**Ecm1 – Extracellular matrix protein 1 in Rattus norvegicus**

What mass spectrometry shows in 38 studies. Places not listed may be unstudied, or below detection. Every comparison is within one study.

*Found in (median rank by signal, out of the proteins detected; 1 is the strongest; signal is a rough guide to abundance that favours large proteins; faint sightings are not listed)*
- biotube graft [rank 160 of 1600 (1 study)]
- cerebrospinal fluid [rank 120 of 730 (2 studies, 110 to 130)]
- blood plasma [rank 140 of 650 (2 studies, 130 to 150)]
- saliva [rank 140 of 360 (1 study)]
- skeletal muscle [rank 830 of 3400 (1 study)]
- left atrium [rank 1400 of 5600 (1 study)]
- right atrium [rank 1400 of 5700 (1 study)]
- blood [rank 700 of 1400 (1 study)]
- lung [rank 1500 of 5100 (3 studies, 940 to 1900)]
- heart [rank 1700 of 4300 (8 studies, middle half 1400 to 2100)]
- spleen [rank 1400 of 2600 (1 study)]
- left ventricle [rank 2200 of 5400 (1 study)]
- right ventricle [rank 2200 of 5300 (1 study)]
- liver [rank 1800 of 3500 (9 studies, middle half 1600 to 2000)]
- kidney [rank 2400 of 6200 (4 studies, 1800 to 3300)]
- neurointermediate lobe of pituitary [rank 2700 of 7400 (2 studies)]
- glomerulus [rank 2600 of 6200 (1 study)]
- testis [rank 1900 of 2900 (1 study)]
- heart left ventricle [rank 2300 of 3900 (1 study)]
- submandibular gland [rank 3100 of 4700 (1 study)]
- heart primordium [rank 4000 of 7200 (1 study)]
- primitive heart tube [rank 4600 of 7100 (1 study)]

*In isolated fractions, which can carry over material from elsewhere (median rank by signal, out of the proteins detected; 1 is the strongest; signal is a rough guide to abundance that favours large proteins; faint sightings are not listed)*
- C6 cells, culture medium [rank 14 of 630 (1 study)]
- C6 cells, extracellular vesicles [rank 34 of 140 (1 study)]
- neonatal ventricular myocytes, culture medium [rank 130 of 620 (1 study)]

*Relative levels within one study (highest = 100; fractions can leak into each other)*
- left atrium 100, right atrium 91, left ventricle 45, right ventricle 40
- lung 100, heart 72, liver 49, spleen 40, down to skeletal muscle 20
- skeletal muscle 100, lung 42, kidney 18, testis 8

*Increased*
- 4 h after 13.5 min ischemia-reperfusion vs early time point, without preconditioning [left ventricular myocardium of adult male Sprague-Dawley rats]: 1.9× (n=8)
- 3 days of differentiation vs undifferentiated myoblasts [membrane-enriched fraction of rat L6 myoblast cell line differentiated into myotubes]: 1.6× (n=3)
- 7-day myotubes vs undifferentiated myoblasts [membrane-enriched fraction of rat L6 myoblast cell line differentiated into myotubes]: 2.1× (n=3)
- Tbx18 transduction vs GFP transduction [neonatal rat ventricular myocytes in culture]: 1.5× (n=5)

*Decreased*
- pork protein diet vs casein diet [liver of male Sprague-Dawley rats]: 1.9× (n=10)
- pregnancy (day 18 of gestation) vs non-pregnant [liver of adult female Wistar rats]: 2.3× (n=7)

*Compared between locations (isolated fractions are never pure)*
- defect callus with scaffold vs contralateral bone, non-diabetic rats, 21 days [femoral bone tissue of rats]: 1.5× higher (n=4)
- defect callus with scaffold vs contralateral bone, diabetic rats, 21 days [femoral bone tissue of rats]: 1.9× higher (n=4)
- kidney vs lung [Rattus norvegicus]: 3.2× lower (n=8, technical repeats)
- tubules vs glomeruli, after ex vivo perifusion [Rattus norvegicus]: 8.1× lower (n=3)
- left atrium vs left ventricle [heart tissue of rats]: 2.2× higher (n=3)
- lung vs kidney [Rattus norvegicus]: 2.2× higher (n=4)
- right atrium vs right ventricle [heart tissue of rats]: 2.2× higher (n=3)
- skeletal muscle vs heart [Rattus norvegicus]: 3× lower (n=8, technical repeats)
- leg muscle vs kidney [Rattus norvegicus]: 5.6× higher (n=4)